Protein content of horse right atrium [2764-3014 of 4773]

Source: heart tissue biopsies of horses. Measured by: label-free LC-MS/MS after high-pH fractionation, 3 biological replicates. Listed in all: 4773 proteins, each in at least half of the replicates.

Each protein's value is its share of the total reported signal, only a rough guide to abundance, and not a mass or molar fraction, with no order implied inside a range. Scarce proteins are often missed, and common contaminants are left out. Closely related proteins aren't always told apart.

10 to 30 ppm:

| Gene | Protein name |
| --- | --- |
| "MARC1" | mitochondrial amidoxime reducing component 1 |
| AARS2 | alanyl-tRNA synthetase 2, mitochondrial |
| ABAT | 4-aminobutyrate aminotransferase |
| ADAM10 | ADAM metallopeptidase domain 10 |
| AGPAT5 | 1-acylglycerol-3-phosphate O-acyltransferase 5 |
| AGRN | agrin |
| AHCYL1 | adenosylhomocysteinase-like 1 |
| ANKFY1 | ankyrin repeat and FYVE domain containing 1 |
| ANKS1A | ankyrin repeat and sterile alpha motif domain containing 1A |
| ANP32E | Acidic leucine-rich nuclear phosphoprotein 32 family member E-like protein |
| APCS | amyloid P component, serum |
| APIP | APAF1 interacting protein |
| APOBEC2 | apolipoprotein B mRNA editing enzyme, catalytic polypeptide-like 2 |
| ARFGAP3 | ADP-ribosylation factor GTPase activating protein 3 |
| ARFIP1 | ADP-ribosylation factor interacting protein 1 |
| ARHGAP17 | Rho GTPase activating protein 17 |
| ARHGAP35 | Rho GTPase activating protein 35 |
| ARHGEF12 | Rho guanine nucleotide exchange factor (GEF) 12 |
| ARSB | arylsulfatase B |
| ARVCF | armadillo repeat gene deleted in velocardiofacial syndrome |
| ASB11 | ankyrin repeat and SOCS box containing 11, E3 ubiquitin protein ligase |
| ATP2B1 | Uncharacterized protein |
| ATP6V0D1 | ATPase, H+ transporting, lysosomal 38kDa, V0 subunit d1 |
| BABAM1 | Uncharacterized protein |
| BAG5 | BAG family molecular chaperone regulator-like protein |
| BCLAF1 | BCL2-associated transcription factor 1 |
| BIRC6 | baculoviral IAP repeat containing 6 |
| BRCC3 | BRCA1/BRCA2-containing complex, subunit 3 |
| BROX | BRO1 domain and CAAX motif containing |
| C11orf58 | chromosome 11 open reading frame 58 |
| C1QB | complement component 1, q subcomponent, B chain |
| C1S | complement component 1, s subcomponent |
| C5orf63 | chromosome 5 open reading frame 63 |
| C6orf203 | chromosome 6 open reading frame 203 |
| CAB39L | calcium binding protein 39-like |
| CACNB2 | calcium channel, voltage-dependent, beta 2 subunit |
| CALCOCO2 | calcium binding and coiled-coil domain 2 |
| CARS2 | cysteinyl-tRNA synthetase 2, mitochondrial (putative) |
| CBWD1 | Uncharacterized protein |
| CC2D1A | coiled-coil and C2 domain containing 1A |
| CCDC50 | coiled-coil domain containing 50 |
| CDC42BPA | CDC42 binding protein kinase alpha (DMPK-like) |
| CDH5 | cadherin 5, type 2 (vascular endothelium) |
| CDK4 | cyclin-dependent kinase 4 |
| CDKN2C | cyclin-dependent kinase inhibitor 2C (p18, inhibits CDK4) |
| CDS2 | CDP-diacylglycerol synthase (phosphatidate cytidylyltransferase) 2 |
| CELF1 | CUGBP, Elav-like family member 1 |
| CHCHD7 | coiled-coil-helix-coiled-coil-helix domain containing 7 |
| CHD4 | chromodomain helicase DNA binding protein 4 |
| CHORDC1 | cysteine and histidine-rich domain (CHORD) containing 1 |
| COPG2 | coatomer protein complex, subunit gamma 2 |
| COX16 | COX16 cytochrome c oxidase assembly homolog (S. cerevisiae) |
| CPQ | carboxypeptidase Q |
| DCAF6 | DDB1 and CUL4 associated factor 6 |
| DCTD | dCMP deaminase |
| DCTN6 | Dynactin subunit 6-like protein |
| DDC | dopa decarboxylase (aromatic L-amino acid decarboxylase) |
| DDX5 | DEAD (Asp-Glu-Ala-Asp) box helicase 5 |
| DFFA | DNA fragmentation factor, 45kDa, alpha polypeptide |
| DNAJB1 | DnaJ (Hsp40) homolog, subfamily B, member 1 |
| DNAJB11 | DnaJ (Hsp40) homolog, subfamily B, member 11 |
| DNAJC10 | DnaJ (Hsp40) homolog, subfamily C, member 10 |
| DNAJC5 | DnaJ (Hsp40) homolog, subfamily C, member 5 |
| DPT | dermatopontin |
| DSC2 | desmocollin 2 |
| DSCR3 | Down syndrome critical region gene 3 |
| DUSP23 | dual specificity phosphatase 23 |
| EARS2 | glutamyl-tRNA synthetase 2, mitochondrial |
| EIF2B2 | eukaryotic translation initiation factor 2B, subunit 2 beta, 39kDa |
| EIF3M | eukaryotic translation initiation factor 3, subunit M |
| EIF4G3 | eukaryotic translation initiation factor 4 gamma, 3 |
| EIF6 | Eukaryotic translation initiation factor 6 |
| ENG | endoglin |
| ENSECAG00000007853 | Uncharacterized protein |
| ENSECAG00000009005 | Uncharacterized protein |
| ENSECAG00000010615 | Uncharacterized protein |
| ENSECAG00000011118 | Glutamyl-tRNA(Gln) amidotransferase subunit C, mitochondrial |
| ENSECAG00000011784 | Uncharacterized protein |
| ENSECAG00000012571 | Uncharacterized protein |
| ENSECAG00000017935 | Oxysterol-binding protein |
| ENSECAG00000019484 | Uncharacterized protein |
| ENSECAG00000020914 | Uncharacterized protein |
| ENSECAG00000023195 | Uncharacterized protein |
| ENSECAG00000024157 | Uncharacterized protein |
| ERGIC1 | endoplasmic reticulum-golgi intermediate compartment (ERGIC) 1 |
| EXOC6B | exocyst complex component 6B |
| F11R | F11 receptor |
| FAM177A1 | family with sequence similarity 177, member A1 |
| FAM98B | family with sequence similarity 98, member B |
| FARP1 | FERM, RhoGEF (ARHGEF) and pleckstrin domain protein 1 (chondrocyte-derived) |
| FBXO6 | F-box protein 6 |
| FKBP15 | FK506 binding protein 15, 133kDa |
| GEMIN5 | gem (nuclear organelle) associated protein 5 |
| GFPT1 | glutamine--fructose-6-phosphate transaminase 1 |
| GIT2 | G protein-coupled receptor kinase interacting ArfGAP 2 |
| GLIPR2 | GLI pathogenesis-related 2 |
| GNG2 | guanine nucleotide binding protein (G protein), gamma 2 |
| GNL1 | guanine nucleotide binding protein-like 1 |
| GNS | glucosamine (N-acetyl)-6-sulfatase |
| GOLIM4 | golgi integral membrane protein 4 |
| GRK2 | Uncharacterized protein |
| GSDMD | gasdermin D |
| GTPBP10 | GTP-binding protein 10 (putative) |
| HINT3 | histidine triad nucleotide binding protein 3 |
| HIP1R | huntingtin interacting protein 1 related |
| HOMER2 | homer homolog 2 (Drosophila) |
| HPCAL1 | hippocalcin-like 1 |
| HSF1 | heat shock transcription factor 1 |
| IGFBP5 | Uncharacterized protein |
| JPT2 | hematological and neurological expressed 1-like |
| KCNJ5 | potassium inwardly-rectifying channel, subfamily J, member 5 |
| KERA | keratocan |
| LAMTOR2 | late endosomal/lysosomal adaptor, MAPK and MTOR activator 2 |
| LGMN | legumain |
| LRBA | LPS-responsive vesicle trafficking, beach and anchor containing |
| LSM14A | LSM14A, SCD6 homolog A (S. cerevisiae) |
| LSM3 | LSM3 homolog, U6 small nuclear RNA associated (S. cerevisiae) |
| LSS | lanosterol synthase (2,3-oxidosqualene-lanosterol cyclase) |
| LTBP4 | latent transforming growth factor beta binding protein 4 |
| LUC7L2 | Uncharacterized protein |
| LYZ | lysozyme |
| MAN2A2 | mannosidase, alpha, class 2A, member 2 |
| MARS2 | methionyl-tRNA synthetase 2, mitochondrial |
| MBLAC2 | metallo-beta-lactamase domain containing 2 |
| MGAM | maltase-glucoamylase (alpha-glucosidase) |
| MKRN2 | makorin ring finger protein 2 |
| MON2 | MON2 homolog (S. cerevisiae) |
| MRPL19 | mitochondrial ribosomal protein L19 |
| MRPL2 | mitochondrial ribosomal protein L2 |
| MRPL21 | mitochondrial ribosomal protein L21 |
| MRPL55 | mitochondrial ribosomal protein L55 |
| MRPS21 | mitochondrial ribosomal protein S21 |
| MT-CO1 | Cytochrome c oxidase subunit 1 |
| MT-ND2 | NADH-ubiquinone oxidoreductase chain 2 |
| MTMR6 | myotubularin related protein 6 |
| MTRF1L | mitochondrial translational release factor 1-like |
| MYBPHL | myosin binding protein H-like |
| MYO18B | myosin XVIIIB |
| MYOF | Uncharacterized protein |
| NASP | nuclear autoantigenic sperm protein (histone-binding) |
| NCK1 | NCK adaptor protein 1 |
| NCLN | nicalin |
| NECTIN2 | poliovirus receptor-related 2 (herpesvirus entry mediator B) |
| NPC1 | Niemann-Pick disease, type C1 |
| NUBP2 | nucleotide binding protein 2 |
| NUP54 | nucleoporin 54kDa |
| OSBPL1A | oxysterol binding protein-like 1A |
| PACS2 | phosphofurin acidic cluster sorting protein 2 |
| PARK2 | parkin RBR E3 ubiquitin protein ligase |
| PBDC1 | polysaccharide biosynthesis domain containing 1 |
| PBLD | phenazine biosynthesis-like protein domain containing |
| PCK2 | phosphoenolpyruvate carboxykinase 2 (mitochondrial) |
| PCNA | Proliferating cell nuclear antigen |
| PDLIM7 | PDZ and LIM domain 7 (enigma) |
| PDXDC1 | pyridoxal-dependent decarboxylase domain containing 1 |
| PELO | pelota homolog (Drosophila) |
| PET100 | PET100 homolog (S. cerevisiae) |
| PEX14 | peroxisomal biogenesis factor 14 |
| PGLYRP2 | peptidoglycan recognition protein 2 |
| PGM2L1 | phosphoglucomutase 2-like 1 |
| PHKA2 | phosphorylase kinase, alpha 2 (liver) |
| PI4K2A | phosphatidylinositol 4-kinase type 2 alpha |
| PITPNM1 | phosphatidylinositol transfer protein, membrane-associated 1 |
| PKIG | protein kinase (cAMP-dependent, catalytic) inhibitor gamma |
| PLEKHO2 | Uncharacterized protein |
| PLXDC2 | plexin domain containing 2 |
| PON2 | paraoxonase 2 |
| PPM1G | Uncharacterized protein |
| PPP6R3 | Equus caballus protein phosphatase 6, regulatory subunit 3 (SAPS3), mRNA. |
| PRKCA | protein kinase C, alpha |
| PROC | Vitamin K-dependent protein C |
| PTGS1 | Equus caballus prostaglandin-endoperoxide synthase 1 (prostaglandin G/H synthase and cyclooxygenase) (PTGS1), mRNA. |
| PUDP | haloacid dehalogenase-like hydrolase domain containing 1 |
| PUM1 | pumilio RNA-binding family member 1 |
| RAB24 | RAB24, member RAS oncogene family |
| RAB35 | RAB35, member RAS oncogene family |
| RAB9A | Ras-related protein Rab-9A-like protein |
| RBBP9 | retinoblastoma binding protein 9 |
| RBM25 | RNA binding motif protein 25 |
| RBM26 | RNA binding motif protein 26 |
| RBM39 | RNA binding motif protein 39 |
| RBM8A | RNA binding motif protein 8A |
| RBP1 | retinol binding protein 1, cellular |
| RHEB | Ras homolog enriched in brain |
| RHOB | ras homolog family member B |
| RILPL1 | Rab interacting lysosomal protein-like 1 |
| RNASE4 | Ribonuclease A B1 |
| RPAP3 | RNA polymerase II associated protein 3 |
| RPL23 | ribosomal protein L23 |
| RUSC1 | farnesyl diphosphate synthase |
| RWDD1 | RWD domain-containing protein 1-like protein |
| RYR1 | ryanodine receptor 1 (skeletal) |
| SBF1 | SET binding factor 1 |
| SCO2 | SCO2 cytochrome c oxidase assembly protein |
| SEC24A | SEC24 family member A |
| SERPINA5 | serpin peptidase inhibitor, clade A (alpha-1 antiproteinase, antitrypsin), member 5 |
| SETD3 | SET domain containing 3 |
| SH3D19 | SH3 domain containing 19 |
| SLC30A9 | solute carrier family 30 (zinc transporter), member 9 |
| SMAD4 | Uncharacterized protein |
| SMARCC2 | SWI/SNF related, matrix associated, actin dependent regulator of chromatin, subfamily c, member 2 |
| SMYD2 | SET and MYND domain containing 2 |
| SNRPA1 | small nuclear ribonucleoprotein polypeptide A |
| SNRPF | small nuclear ribonucleoprotein polypeptide F |
| SNRPN | small nuclear ribonucleoprotein polypeptide N |
| SNU13 | NHP2 non-histone chromosome protein 2-like 1 (S. cerevisiae) |
| SNX18 | sorting nexin 18 |
| SON | Uncharacterized protein |
| SORT1 | sortilin 1 |
| SRP14 | signal recognition particle 14kDa (homologous Alu RNA binding protein) |
| SRSF4 | serine/arginine-rich splicing factor 4 |
| STAU2 | staufen double-stranded RNA binding protein 2 |
| STX12 | syntaxin 12 |
| STX18 | syntaxin 18 |
| STXBP6 | syntaxin binding protein 6 (amisyn) |
| SULF2 | sulfatase 2 |
| TARSL2 | threonyl-tRNA synthetase-like 2 |
| TBC1D15 | TBC1 domain family, member 15 |
| TFB1M | transcription factor B1, mitochondrial |
| THEM4 | thioesterase superfamily member 4 |
| THNSL2 | threonine synthase-like 2 (S. cerevisiae) |
| TIMM22 | translocase of inner mitochondrial membrane 22 homolog (yeast) |
| TMCO1 | Uncharacterized protein |
| TMED5 | transmembrane emp24 protein transport domain containing 5 |
| TMOD1 | tropomodulin 1 |
| TRAPPC8 | trafficking protein particle complex 8 |
| TRIP11 | thyroid hormone receptor interactor 11 |
| TRMT10C | tRNA methyltransferase 10 homolog C (S. cerevisiae) |
| TSPAN8 | tetraspanin 8 |
| TSSC1 | tumor suppressing subtransferable candidate 1 |
| TXNDC9 | thioredoxin domain containing 9 |
| UAP1 | UDP-N-acetylglucosamine pyrophosphorylase 1 |
| UAP1L1 | UDP-N-acetylglucosamine pyrophosphorylase 1 like 1 |
| UBAP2 | ubiquitin associated protein 2 |
| UBE2D3 | ubiquitin-conjugating enzyme E2D 3 |
| UBE3C | ubiquitin protein ligase E3C |
| UBXN10 | UBX domain protein 10 |
| UPF2 | UPF2 regulator of nonsense transcripts homolog (yeast) |
| VAC14 | Vac14 homolog (S. cerevisiae) |
| VAMP3 | vesicle-associated membrane protein 3 |
| VARS2 | valyl-tRNA synthetase 2, mitochondrial |
| VCPIP1 | Uncharacterized protein |
| VPS37A | vacuolar protein sorting 37 homolog A (S. cerevisiae) |
| VPS37B | vacuolar protein sorting 37 homolog B (S. cerevisiae) |
| VWA5A | von Willebrand factor A domain containing 5A |
| WASF2 | WAS protein family, member 2 |
| WDR13 | WD repeat domain 13 |
| XPO7 | exportin 7 |
| YAP1 | Yes-associated protein 1 |
| YES1 | YES proto-oncogene 1, Src family tyrosine kinase |
| ZFYVE16 | zinc finger, FYVE domain containing 16 |